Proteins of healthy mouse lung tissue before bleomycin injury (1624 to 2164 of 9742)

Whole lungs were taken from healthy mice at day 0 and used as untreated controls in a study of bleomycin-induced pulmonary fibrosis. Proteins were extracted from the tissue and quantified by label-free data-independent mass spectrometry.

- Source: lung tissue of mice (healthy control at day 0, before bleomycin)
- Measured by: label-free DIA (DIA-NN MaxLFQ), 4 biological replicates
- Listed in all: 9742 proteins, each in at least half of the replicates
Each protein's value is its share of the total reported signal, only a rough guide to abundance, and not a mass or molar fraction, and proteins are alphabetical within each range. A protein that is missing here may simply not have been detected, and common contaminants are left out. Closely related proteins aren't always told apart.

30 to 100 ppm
- 4931406C07Rik, RIKEN cDNA 4931406C07 gene
- Abca3, Phospholipid-transporting ATPase ABCA3
- Abca8b, ABC-type organic anion transporter ABCA8B
- Abhd11, sn-1-specific diacylglycerol lipase ABHD11
- Abi1, Abl interactor 1
- Acap2, Arf-GAP with coiled-coil, ANK repeat and PH domain-containing protein 2
- Acbd3, Golgi resident protein GCP60
- Acsl4, Long-chain-fatty-acid--CoA ligase 4
- Acsl6, Long-chain-fatty-acid--CoA ligase 6
- Acss2, Acetyl-coenzyme A synthetase, cytoplasmic
- Actl6a, Actin-like protein 6A
- Adcy9, Adenylate cyclase type 9
- Adgre5, Adhesion G protein-coupled receptor E5
- Adgrf5, Adhesion G protein-coupled receptor F5
- Adprh, ADP-ribosylhydrolase ARH1
- Adprs, ADP-ribosylhydrolase ARH3
- Adss2, Adenylosuccinate synthetase isozyme 2
- Agl, Glycogen debranching enzyme
- Ago1, Protein argonaute-1
- Aida, Axin interactor, dorsalization-associated protein
- Aimp1, Aminoacyl tRNA synthase complex-interacting multifunctional protein 1
- Aimp2, Aminoacyl tRNA synthase complex-interacting multifunctional protein 2
- Aldh5a1, Succinate-semialdehyde dehydrogenase, mitochondrial
- Alg5, Dolichyl-phosphate beta-glucosyltransferase
- Alox12, Polyunsaturated fatty acid lipoxygenase ALOX12
- Amdhd2, N-acetylglucosamine-6-phosphate deacetylase
- Ampd3, AMP deaminase 3
- Amt, Aminomethyltransferase, mitochondrial
- Ano10, Anoctamin-10
- Antxr2, Anthrax toxin receptor 2
- Ap3d1, AP-3 complex subunit delta-1
- Ap3m1, AP-3 complex subunit mu-1
- Apoa2, Apolipoprotein A-II
- Apod, Apolipoprotein D
- Apom, Apolipoprotein M
- Apool, MICOS complex subunit Mic27
- App, Amyloid-beta precursor protein
- Arhgef1, Rho guanine nucleotide exchange factor 1
- Arid1a, AT-rich interactive domain-containing protein 1A
- Armc1, Armadillo repeat-containing protein 1
- Armc6, Armadillo repeat-containing protein 6
- Arpin, Arpin
- As3mt, Arsenite methyltransferase
- Asl, Argininosuccinate lyase
- Asph, Aspartyl/asparaginyl beta-hydroxylase
- Aspn, Asporin
- Atg3, Ubiquitin-like-conjugating enzyme ATG3
- Atg7, Ubiquitin-like modifier-activating enzyme ATG7
- Atp1b1, Sodium/potassium-transporting ATPase subunit beta-1
- Atp2a1, Sarcoplasmic/endoplasmic reticulum calcium ATPase 1
- Atp5pf, ATP synthase peripheral stalk subunit F6, mitochondrial
- Atp6v0a1, V-type proton ATPase 116 kDa subunit a 1
- Atp6v0d1, V-type proton ATPase subunit d 1
- Atp6v1g1, V-type proton ATPase subunit G 1
- Azgp1, Zinc-alpha-2-glycoprotein
- Basp1, Brain acid soluble protein 1
- Bax, Apoptosis regulator BAX
- Bcap31, B-cell receptor-associated protein 31
- Bin1, Myc box-dependent-interacting protein 1
- Bin2, Bridging integrator 2
- Bpifb1, BPI fold-containing family B member 1
- Bst2, Bone marrow stromal antigen 2
- C1qbp, Complement component 1 Q subcomponent-binding protein, mitochondrial
- C7, Complement component C7
- Ca14, Carbonic anhydrase 14
- Cachd1, VWFA and cache domain-containing protein 1
- Cacybp, Calcyclin-binding protein
- Cars1, Cysteine--tRNA ligase, cytoplasmic
- Cask, Peripheral plasma membrane protein CASK
- Casp6, Caspase-6
- Cast, Calpastatin
- Ccar1, Cell division cycle and apoptosis regulator protein 1
- Ccdc25, Coiled-coil domain-containing protein 25
- Cd177, CD177 antigen
- Cd2ap, CD2-associated protein
- Cd38, ADP-ribosyl cyclase/cyclic ADP-ribose hydrolase 1
- Cdc42bpa, Serine/threonine-protein kinase MRCK alpha
- Cdc42bpg, Serine/threonine-protein kinase MRCK gamma
- Cdh13, Cadherin-13
- Cdipt, CDP-diacylglycerol--inositol 3-phosphatidyltransferase
- Cdk13, Cyclin-dependent kinase 13
- Cep63, Centrosomal protein of 63 kDa
- Cers2, Ceramide synthase 2
- Cetn2, Centrin-2
- Cfap157, Cilia- and flagella-associated protein 157
- Cfap20, Cilia- and flagella-associated protein 20
- Cfi, Complement factor I
- Chi3l1, Chitinase-3-like protein 1
- Chmp1b2, Charged multivesicular body protein 1B2
- Chordc1, Cysteine and histidine-rich domain-containing protein 1
- Cldn5, Claudin-5
- Clec14a, C-type lectin domain family 14 member A
- Clec1a, C-type lectin domain family 1 member A
- Cmtr1, Cap-specific mRNA (nucleoside-2'-O-)-methyltransferase 1
- Cnpy3, Protein canopy homolog 3
- Cnrip1, CB1 cannabinoid receptor-interacting protein 1
- Cobll1, Cordon-bleu protein-like 1
- Col12a1, Collagen alpha-1(XII) chain
- Col3a1, Collagen alpha-1(III) chain
- Col5a2, Collagen alpha-2(V) chain
- Copg2, Coatomer subunit gamma-2
- Cops2, COP9 signalosome complex subunit 2
- Cops3, COP9 signalosome complex subunit 3
- Cops4, COP9 signalosome complex subunit 4
- Cops5, COP9 signalosome complex subunit 5
- Cops7a, COP9 signalosome complex subunit 7a
- Coro7, Coronin-7
- Cox7c, Cytochrome c oxidase subunit 7C, mitochondrial
- Cpne3, Copine-3
- Cpq, Carboxypeptidase Q
- Cpsf6, Cleavage and polyadenylation specificity factor subunit 6
- Cpsf7, Cleavage and polyadenylation specificity factor subunit 7
- Cr1l, Complement component receptor 1-like protein
- Creb1, Cyclic AMP-responsive element-binding protein 1
- Creg1, Protein CREG1
- Creld1, Protein disulfide isomerase Creld1
- Crkl, Crk-like protein
- Cryl1, Lambda-crystallin homolog
- Cryzl1, Quinone oxidoreductase-like protein 1
- Csde1, Cold shock domain-containing protein E1
- Csnk2a1, Casein kinase II subunit alpha
- Cspg4, Chondroitin sulfate proteoglycan 4
- Csrp3, Cysteine and glycine-rich protein 3
- Cst3, Cystatin-C
- Cstf2, Cleavage stimulation factor subunit 2
- Ctps1, CTP synthase 1
- Ctps2, CTP synthase 2
- Ctsa, Lysosomal protective protein
- Cul1, Cullin-1
- Cuta, Protein CutA
- Cyp20a1, Cytochrome P450 20A1
- Cyp2s1, Cytochrome P450 2S1
- Dad1, Dolichyl-diphosphooligosaccharide--protein glycosyltransferase subunit DAD1
- Dbi, Acyl-CoA-binding protein
- Ddx42, ATP-dependent RNA helicase DDX42
- Denr, Density-regulated protein
- Dhrs11, Dehydrogenase/reductase SDR family member 11
- Dhrs7, Dehydrogenase/reductase SDR family member 7
- Diaph2, Protein diaphanous homolog 2
- Dmd, Dystrophin
- Dnaja1, DnaJ homolog subfamily A member 1
- Dnajb11, DnaJ homolog subfamily B member 11
- Dnajc11, DnaJ homolog subfamily C member 11
- Dock6, Dedicator of cytokinesis protein 6
- Dock7, Dedicator of cytokinesis protein 7
- Dpysl4, Dihydropyrimidinase-related protein 4
- Dtd1, D-aminoacyl-tRNA deacylase 1
- Echdc1, Ethylmalonyl-CoA decarboxylase
- Edf1, Endothelial differentiation-related factor 1
- Eea1, Early endosome antigen 1
- Efnb1, Ephrin-B1
- Eftud2, 116 kDa U5 small nuclear ribonucleoprotein component
- Eif1, Eukaryotic translation initiation factor 1
- Eif1ax, Eukaryotic translation initiation factor 1A, X-chromosomal
- Eif2a, Eukaryotic translation initiation factor 2A
- Eif2s2, Eukaryotic translation initiation factor 2 subunit 2
- Eif3f, Eukaryotic translation initiation factor 3 subunit F
- Emc1, ER membrane protein complex subunit 1
- Emd, Emerin
- Enah, Protein enabled homolog
- Entpd2, Ectonucleoside triphosphate diphosphohydrolase 2
- Epb41l3, Band 4.1-like protein 3
- Eps15, Epidermal growth factor receptor substrate 15
- Erbin, Erbin
- Erc1, ELKS/Rab6-interacting/CAST family member 1
- Erp29, Endoplasmic reticulum resident protein 29
- Espl1, Separin
- Exoc7, Exocyst complex component 7
- F10, Coagulation factor X
- Faf1, FAS-associated factor 1
- Fam177a1, Protein FAM177A1
- Farsa, Phenylalanine--tRNA ligase alpha subunit
- Fblim1, Filamin-binding LIM protein 1
- Fbln1, Fibulin-1
- Flnc, Filamin-C
- Fmr1, Fragile X messenger ribonucleoprotein 1
- Fscn1, Fascin
- Gabarapl2, Gamma-aminobutyric acid receptor-associated protein-like 2
- Gak, Cyclin-G-associated kinase
- Gart, Trifunctional purine biosynthetic protein adenosine-3
- Gatad1, GATA zinc finger domain-containing protein 1
- Gbe1, 1,4-alpha-glucan-branching enzyme
- Gbp2, Guanylate-binding protein 2
- Gbp8, Guanylate-binding protein 8
- Gbp9, Guanylate-binding protein 9
- Gcdh, Glutaryl-CoA dehydrogenase, mitochondrial
- Get3, ATPase GET3
- Gfm1, Elongation factor G, mitochondrial
- Gfus, GDP-L-fucose synthase
- Gga1, ADP-ribosylation factor-binding protein GGA1
- Git1, ARF GTPase-activating protein GIT1
- Git2, ARF GTPase-activating protein GIT2
- Glipr2, Golgi-associated plant pathogenesis-related protein 1
- Glrx3, Glutaredoxin-3
- Gmpr, GMP reductase 1
- Gnpda1, Glucosamine-6-phosphate deaminase 1
- Gns, N-acetylglucosamine-6-sulfatase
- Gphn, Gephyrin
- Gps1, COP9 signalosome complex subunit 1
- Gpt, Alanine aminotransferase 1
- Grk5, G protein-coupled receptor kinase 5
- Gsk3b, Glycogen synthase kinase-3 beta
- Gspt1, Eukaryotic peptide chain release factor GTP-binding subunit ERF3A
- Gss, Glutathione synthetase
- Gstm5, Glutathione S-transferase Mu 5
- Gzma, Granzyme A
- H2-Ab1, H-2 class II histocompatibility antigen, A beta chain
- H2-Q10, H-2 class I histocompatibility antigen, Q10 alpha chain
- Hagh, Hydroxyacylglutathione hydrolase, mitochondrial
- Hars2, Histidine--tRNA ligase, mitochondrial
- HC, MAb 44B1 heavy chain
- Helz2, 3'-5' exoribonuclease HELZ2
- Hexb, Beta-hexosaminidase subunit beta
- Hibch, 3-hydroxyisobutyryl-CoA hydrolase, mitochondrial
- Hmgcl, Hydroxymethylglutaryl-CoA lyase, mitochondrial
- Hmox2, Heme oxygenase 2
- Hnrnph3, Heterogeneous nuclear ribonucleoprotein H3
- Hnrnpul1, Heterogeneous nuclear ribonucleoprotein U-like protein 1
- Hras, GTPase HRas
- Hs2st1, Heparan sulfate 2-O-sulfotransferase 1
- Hsdl1, Inactive hydroxysteroid dehydrogenase-like protein 1
- Hspb8, Heat shock protein beta-8
- Hsph1, Heat shock protein 105 kDa
- Htatsf1, 17S U2 SnRNP complex component HTATSF1
- Huwe1, E3 ubiquitin-protein ligase HUWE1
- Iah1, Isoamyl acetate-hydrolyzing esterase 1 homolog
- Iars1, Isoleucine--tRNA ligase, cytoplasmic
- Ide, Insulin-degrading enzyme
- Ifi35, Interferon-induced 35 kDa protein homolog
- Ighv4-1, Immunoglobulin heavy variable 4-1
- Il1rap, Interleukin-1 receptor accessory protein
- Impdh1, Inosine-5'-monophosphate dehydrogenase 1
- Impdh2, Inosine-5'-monophosphate dehydrogenase 2
- Inpp5b, Type II inositol 1,4,5-trisphosphate 5-phosphatase
- Ipo5, Importin-5
- Ipo7, Importin-7
- Irf2bpl, Probable E3 ubiquitin-protein ligase IRF2BPL
- Itgam, Integrin alpha-M
- Itih5, Inter-alpha-trypsin inhibitor heavy chain H5
- Itm2b, Integral membrane protein 2B
- Itpr1, Inositol 1,4,5-trisphosphate-gated calcium channel ITPR1
- Itsn1, Intersectin-1
- Itsn2, Intersectin-2
- Jak1, Tyrosine-protein kinase JAK1
- Jcad, Junctional cadherin 5-associated protein
- Jchain, Immunoglobulin J chain
- Kank1, KN motif and ankyrin repeat domains 1
- Kif13b, Kinesin family member 13B
- Laptm4b, Lysosomal-associated transmembrane protein 4B
- Limd2, LIM domain-containing protein 2
- Lims2, LIM and senescent cell antigen-like-containing domain protein 2
- Lipa, Lysosomal acid lipase/cholesteryl ester hydrolase
- Llgl2, LLGL scribble cell polarity complex component 2
- Lmf2, Lipase maturation factor 2
- Lnpep, Leucyl-cystinyl aminopeptidase
- Lnpk, Endoplasmic reticulum junction formation protein lunapark
- Loxl1, Lysyl oxidase homolog 1
- Lrch1, Leucine-rich repeat and calponin homology domain-containing protein 1
- Lrg1, Leucine-rich HEV glycoprotein
- Lrpap1, Alpha-2-macroglobulin receptor-associated protein
- Lrpprc, Leucine-rich PPR motif-containing protein, mitochondrial
- Lrrc47, Leucine-rich repeat-containing protein 47
- Lrrc75a, Leucine-rich repeat-containing protein 75A
- Lsm7, U6 snRNA-associated Sm-like protein LSm7
- Luc7l2, Putative RNA-binding protein Luc7-like 2
- Lypla1, Acyl-protein thioesterase 1
- Lyve1, Lymphatic vessel endothelial hyaluronic acid receptor 1
- Mab21l4, Protein mab-21-like 4
- Magi1, Membrane-associated guanylate kinase, WW and PDZ domain-containing protein 1
- Magoh, Protein mago nashi homolog
- Mansc1, MANSC domain-containing protein 1
- Map1lc3a, Microtubule-associated protein 1 light chain 3 alpha
- Mapk14, Mitogen-activated protein kinase 14
- Mast4, Microtubule-associated serine/threonine-protein kinase 4
- Mccc2, Methylcrotonoyl-CoA carboxylase beta chain, mitochondrial
- Mcu, Calcium uniporter protein, mitochondrial
- Mdp1, Magnesium-dependent phosphatase 1
- Metap2, Methionine aminopeptidase 2
- Mfge8, Lactadherin
- Mgll, Monoglyceride lipase
- Mien1, Migration and invasion enhancer 1
- Mink1, Misshapen-like kinase 1
- Mlec, Malectin
- Mmp9, Matrix metalloproteinase-9
- Mob2, MOB kinase activator 2
- Mpp1, 55 kDa erythrocyte membrane protein
- Mpp2, MAGUK p55 subfamily member 2
- Ms4a4d, Membrane-spanning 4-domains subfamily A member 4D
- Msra, Mitochondrial peptide methionine sulfoxide reductase
- Msrb3, Methionine-R-sulfoxide reductase B3, mitochondrial
- Mtap, S-methyl-5'-thioadenosine phosphorylase
- Mtch2, Mitochondrial carrier homolog 2
- Mtrex, Exosome RNA helicase MTR4
- Mup3, Major urinary protein 3
- Mxra8, Matrix remodeling-associated protein 8
- Mybbp1a, Myb-binding protein 1A
- Myh2, Myosin-2
- Myh7, Myosin-7
- Myl3, Myosin light chain 3
- Mylpf, EF-hand domain-containing protein
- Myo18a, Unconventional myosin-XVIIIa
- Myom1, Myomesin-1
- Naa15, N-alpha-acetyltransferase 15, NatA auxiliary subunit
- Nagk, N-acetyl-D-glucosamine kinase
- Nans, N-acetylneuraminate-9-phosphate synthase
- Napg, Gamma-soluble NSF attachment protein
- Ncbp1, Nuclear cap-binding protein subunit 1
- Ncbp2, Nuclear cap-binding protein subunit 2
- Ndufa12, NADH dehydrogenase [ubiquinone] 1 alpha subcomplex subunit 12
- Ndufa13, NADH dehydrogenase [ubiquinone] 1 alpha subcomplex subunit 13
- Ndufa6, NADH dehydrogenase [ubiquinone] 1 alpha subcomplex subunit 6
- Ndufa7, NADH dehydrogenase [ubiquinone] 1 alpha subcomplex subunit 7
- Ndufa9, NADH dehydrogenase [ubiquinone] 1 alpha subcomplex subunit 9, mitochondrial
- Ndufb3, NADH dehydrogenase [ubiquinone] 1 beta subcomplex subunit 3
- Nedd4l, E3 ubiquitin-protein ligase NEDD4-like
- Nek9, Serine/threonine-protein kinase Nek9
- Nes, Nestin
- Nfkb1, Nuclear factor NF-kappa-B p105 subunit
- Nhlrc2, NHL repeat-containing protein 2
- Nipsnap1, Protein NipSnap homolog 1
- Nit1, Deaminated glutathione amidase
- Nit2, Omega-amidase NIT2
- Nme3, Nucleoside diphosphate kinase 3
- Nmi, N-myc-interactor
- Nomo1, BOS complex subunit NOMO1
- Npepl1, Probable aminopeptidase NPEPL1
- Nrdc, Nardilysin
- Nsun2, RNA cytosine C(5)-methyltransferase NSUN2
- Nt5c3b, 7-methylguanosine phosphate-specific 5'-nucleotidase
- Nucb1, Nucleobindin-1
- Nup133, Nuclear pore complex protein Nup133
- Ogt, UDP-N-acetylglucosamine--peptide N-acetylglucosaminyltransferase 110 kDa subunit
- Ola1, Obg-like ATPase 1
- Opa1, Dynamin-like GTPase OPA1, mitochondrial
- Oplah, 5-oxoprolinase
- Osbpl9, Oxysterol-binding protein-related protein 9
- Palm, Paralemmin-1
- Parvb, Beta-parvin
- Pcmt1, Protein-L-isoaspartate(D-aspartate) O-methyltransferase
- Pcyox1, Prenylcysteine oxidase 1
- Pcyt1a, Choline-phosphate cytidylyltransferase A
- Pde3a, cGMP-inhibited 3',5'-cyclic phosphodiesterase 3A
- Pdgfra, Platelet-derived growth factor receptor alpha
- Pdia5, Protein disulfide-isomerase A5
- Pdk2, [Pyruvate dehydrogenase (acetyl-transferring)] kinase isozyme 2, mitochondrial
- Pdlim7, PDZ and LIM domain protein 7
- Pds5a, Sister chromatid cohesion protein PDS5 homolog A
- Pepd, Xaa-Pro dipeptidase
- Pfdn5, Prefoldin subunit 5
- Pgm3, Phosphoacetylglucosamine mutase
- Pgp, Glycerol-3-phosphate phosphatase
- Phf5a, PHD finger-like domain-containing protein 5A
- Pin1, Peptidyl-prolyl cis-trans isomerase NIMA-interacting 1
- Pitpnb, Phosphatidylinositol transfer protein beta isoform
- Pkn1, Serine/threonine-protein kinase N1
- Pkp2, Plakophilin-2
- Plaa, Phospholipase A-2-activating protein
- Plin3, Perilipin-3
- Plin4, Perilipin-4
- Plod3, Multifunctional procollagen lysine hydroxylase and glycosyltransferase LH3
- Pls1, Plastin-1
- Plvap, Plasmalemma vesicle-associated protein
- Pnkp, Bifunctional polynucleotide phosphatase/kinase
- Pnpo, Pyridoxine-5'-phosphate oxidase
- Pofut2, GDP-fucose protein O-fucosyltransferase 2
- Polr2b, DNA-directed RNA polymerase II subunit RPB2
- Pon2, Serum paraoxonase/arylesterase 2
- Ppm1g, Protein phosphatase 1G
- Ppp1cc, Serine/threonine-protein phosphatase PP1-gamma catalytic subunit
- Ppp1r12c, Protein phosphatase 1 regulatory subunit 12C
- Ppp1r18, Phostensin
- Ppp2r2a, Serine/threonine-protein phosphatase 2A 55 kDa regulatory subunit B alpha isoform
- Ppp2r5a, Serine/threonine-protein phosphatase 2A 56 kDa regulatory subunit alpha isoform
- Ppp6r3, Serine/threonine-protein phosphatase 6 regulatory subunit 3
- Preb, Guanine nucleotide-exchange factor SEC12
- Prkag1, 5'-AMP-activated protein kinase subunit gamma-1
- Prkcd, Protein kinase C delta type
- Prkg1, cGMP-dependent protein kinase 1
- Prmt1, Protein arginine N-methyltransferase 1
- Prpsap1, Phosphoribosyl pyrophosphate synthase-associated protein 1
- Prrc1, Protein PRRC1
- Psip1, PC4 and SFRS1-interacting protein
- Psmb3, Proteasome subunit beta type-3
- Psmd4, 26S proteasome non-ATPase regulatory subunit 4
- Psmd7, 26S proteasome non-ATPase regulatory subunit 7
- Ptk2, Focal adhesion kinase 1
- Ptpn1, Tyrosine-protein phosphatase non-receptor type 1
- Ptpn6, Tyrosine-protein phosphatase non-receptor type 6
- Ptprc, Receptor-type tyrosine-protein phosphatase C
- Pxdn, Peroxidasin homolog
- Pycr2, Pyrroline-5-carboxylate reductase 2
- Pycr3, Pyrroline-5-carboxylate reductase 3
- Q8C3W1, Uncharacterized protein C1orf198 homolog
- Qki, KH domain-containing RNA-binding protein QKI
- QNG1, Queuosine 5'-phosphate N-glycosylase/hydrolase
- Rab12, Ras-related protein Rab-12
- Rab27a, Ras-related protein Rab-27A
- Rab33b, Ras-related protein Rab-33B
- Rab6b, Ras-related protein Rab-6B
- Rabgap1, Rab GTPase-activating protein 1
- Rad21, Double-strand-break repair protein rad21 homolog
- Radil, Ras-associating and dilute domain-containing protein
- Ralbp1, RalA-binding protein 1
- Rangap1, Ran GTPase-activating protein 1
- Rap1gds1, Rap1 GTPase-GDP dissociation stimulator 1
- Rap2c, Ras-related protein Rap-2c
- Rbm39, RNA-binding protein 39
- Rbm8a, RNA-binding protein 8A
- Rbpms, RNA-binding protein with multiple splicing
- Rcc1, Regulator of chromosome condensation
- Rcn2, Reticulocalbin-2
- Rcsd1, CapZ-interacting protein
- Rela, Transcription factor p65
- Rexo2, Oligoribonuclease, mitochondrial
- Rheb, GTP-binding protein Rheb
- Rilp, Rab-interacting lysosomal protein
- Rmdn2, Regulator of microtubule dynamics protein 2
- Rmdn3, Regulator of microtubule dynamics protein 3
- Rnf40, E3 ubiquitin-protein ligase BRE1B
- Rnpep, Aminopeptidase B
- Rpe, Ribulose-phosphate 3-epimerase
- Rpl21, Large ribosomal subunit protein eL21
- Rtkn2, Rhotekin-2
- S100a8, Protein S100-A8
- Saa1, Serum amyloid A-1 protein
- Sae1, SUMO-activating enzyme subunit 1
- Sar1b, Small COPII coat GTPase SAR1B
- Scarb2, Lysosome membrane protein 2
- Sccpdh, Saccharopine dehydrogenase-like oxidoreductase
- Scel, Sciellin
- Scfd1, Sec1 family domain-containing protein 1
- Scrib, Protein scribble homolog
- Sec16a, Protein transport protein Sec16A
- Sec22b, Vesicle-trafficking protein SEC22b
- Sec23b, Protein transport protein Sec23B
- Sec62, Translocation protein SEC62
- Septin8, Septin-8
- Serpina3m, Serine protease inhibitor A3M
- Serpina6, Corticosteroid-binding globulin
- Sf3a1, Splicing factor 3A subunit 1
- Sf3a2, Splicing factor 3A subunit 2
- Sf3a3, Splicing factor 3A subunit 3
- Sf3b5, Splicing factor 3B subunit 5
- Sgpl1, Sphingosine-1-phosphate lyase 1
- Sh3gl1, Endophilin-A2
- Shmt2, Serine hydroxymethyltransferase, mitochondrial
- Sirt2, NAD-dependent protein deacetylase sirtuin-2
- Slc14a1, Urea transporter 1
- Slc25a10, Mitochondrial dicarboxylate carrier
- Slc25a13, Electrogenic aspartate/glutamate antiporter SLC25A13, mitochondrial
- Slc30a7, Zinc transporter 7
- Slc39a4, Zinc transporter ZIP4
- Slc4a2, Anion exchange protein 2
- Slc6a14, Sodium- and chloride-dependent neutral and basic amino acid transporter B(0+)
- Slc6a2, Sodium-dependent noradrenaline transporter
- Smarca5, SWI/SNF-related matrix-associated actin-dependent regulator of chromatin subfamily A member 5
- Smarcc2, SWI/SNF complex subunit SMARCC2
- Smtn, Smoothelin
- Snap23, Synaptosomal-associated protein 23
- Snrnp200, U5 small nuclear ribonucleoprotein 200 kDa helicase
- Snrpa, U1 small nuclear ribonucleoprotein A
- Snrpf, Small nuclear ribonucleoprotein F
- Snx1, Sorting nexin-1
- Snx9, Sorting nexin-9
- Son, Protein SON
- Spag9, C-Jun-amino-terminal kinase-interacting protein 4
- Specc1l, Cytospin-A
- Sppl2a, Signal peptide peptidase-like 2A
- Srp54, Signal recognition particle subunit SRP54
- Srp72, Signal recognition particle subunit SRP72
- Srpra, Signal recognition particle receptor subunit alpha
- Srrm2, Serine/arginine repetitive matrix protein 2
- Srrt, Serrate RNA effector molecule homolog
- Srsf6, Serine/arginine-rich splicing factor 6
- Ssbp1, Single-stranded DNA-binding protein, mitochondrial
- Stab1, Stabilin-1
- Stard10, START domain-containing protein 10
- Stat3, Signal transducer and activator of transcription 3
- Stat5b, Signal transducer and activator of transcription 5B
- Strn, Striatin
- Strn3, Striatin-3
- Strn4, Striatin-4
- Stx4, Syntaxin-4
- Stxbp1, Syntaxin-binding protein 1
- Sun1, SUN domain-containing protein 1
- Surf4, Surfeit locus protein 4
- Syne1, Nesprin-1
- Synpo, Synaptopodin
- Tap1, Antigen peptide transporter 1
- Tes, Testin
- Tfrc, Transferrin receptor protein 1
- Thop1, Thimet oligopeptidase
- Timp3, Metalloproteinase inhibitor 3
- Tln2, Talin-2
- Tma7, Translation machinery-associated protein 7
- Tmed4, Transmembrane emp24 domain-containing protein 4
- Tmem100, Transmembrane protein 100
- Tmem165, Putative divalent cation/proton antiporter TMEM165
- Tmem256, Transmembrane protein 256
- Tmem33, Transmembrane protein 33
- Tmx3, Protein disulfide-isomerase TMX3
- Tnpo1, Transportin-1
- Tomm70, Mitochondrial import receptor subunit TOM70
- Tpd52, Tumor protein D52
- Tpr, Nucleoprotein TPR
- Trappc9, Trafficking protein particle complex subunit 9
- Trim25, E3 ubiquitin/ISG15 ligase TRIM25
- Triobp, TRIO and F-actin-binding protein
- Trip10, Cdc42-interacting protein 4
- Tspo, Translocator protein
- Ttc38, Tetratricopeptide repeat protein 38
- Tubb6, Tubulin beta-6 chain
- Tubgcp2, Gamma-tubulin complex component 2
- Twf2, Twinfilin-2
- Txnrd2, Thioredoxin reductase 2, mitochondrial
- Uba5, Ubiquitin-like modifier-activating enzyme 5
- Ube2h, Ubiquitin-conjugating enzyme E2 H
- Ube2i, SUMO-conjugating enzyme UBC9
- Ube2o, (E3-independent) E2 ubiquitin-conjugating enzyme UBE2O
- Ubfd1, Ubiquitin domain-containing protein UBFD1
- Ublcp1, Ubiquitin-like domain-containing CTD phosphatase 1
- Ubqln1, Ubiquilin-1
- Ubtf, Nucleolar transcription factor 1
- Ufd1, Ubiquitin recognition factor in ER-associated degradation protein 1
- Ufl1, E3 UFM1-protein ligase 1
- Ufm1, Ubiquitin-fold modifier 1
- Ugt1a7, UDP-glucuronosyltransferase 1A7
- Uqcrb, Cytochrome b-c1 complex subunit 7
- Usp9x, Ubiquitin carboxyl-terminal hydrolase 9X
- Vps11, Vacuolar protein sorting-associated protein 11 homolog
- Vps4b, Vacuolar protein sorting-associated protein 4B
- Vwa8, von Willebrand factor A domain-containing protein 8
- Wasl, Actin nucleation-promoting factor WASL
- Xpnpep1, Xaa-Pro aminopeptidase 1
- Xpnpep2, Xaa-Pro aminopeptidase 2
- Xpo1, Exportin-1
- Xpo7, Exportin-7
- Zc3hav1, Zinc finger CCCH-type antiviral protein 1
- Zcchc9, Zinc finger CCHC domain-containing protein 9
- Znf22, Zinc finger protein 22
- Zranb2, Zinc finger Ran-binding domain-containing protein 2